**RAB3A (Ras-related protein Rab-3A), Sus scrofa**

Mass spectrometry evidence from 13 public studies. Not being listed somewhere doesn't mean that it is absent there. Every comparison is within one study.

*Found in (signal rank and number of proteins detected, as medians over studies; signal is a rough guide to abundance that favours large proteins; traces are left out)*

- caudate nucleus; rank 130 of 5100 (1 study)
- cerebral cortex; rank 140 of 4600 (1 study)
- pituitary gland; rank 250 of 6400 (1 study)
- adenohypophysis; rank 240 of 2600 (1 study)
- retina; rank 190 of 630 (2 studies, 180 to 200)
- heart; rank 1300 of 2400 (1 study)
- left atrium; rank 2900 of 5200 (1 study)
- pancreas; rank 3400 of 6500 (2 studies, 3200 to 3600)
- right atrium; rank 3100 of 5200 (1 study)
- left ventricle; rank 3000 of 5000 (1 study)
- right ventricle; rank 3200 of 5000 (1 study)
- pancreatic ductal organoids; rank 4600 of 8300 (1 study)
- anterior pituitary cells; rank 4300 of 6400 (1 study)

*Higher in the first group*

- backfat of Ningxiang barrow pigs; 240 days vs 60 days of age: 1.5× (n=3)
- longissimus dorsi muscle of large-body Lijiang pigs; 6 months vs 0 months old, large-body Lijiang pigs: 2.6× (n=3)

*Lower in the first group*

- adenohypophysis of 6-month-old pigs; GHR knockout vs wild type: 1.7× (n=4)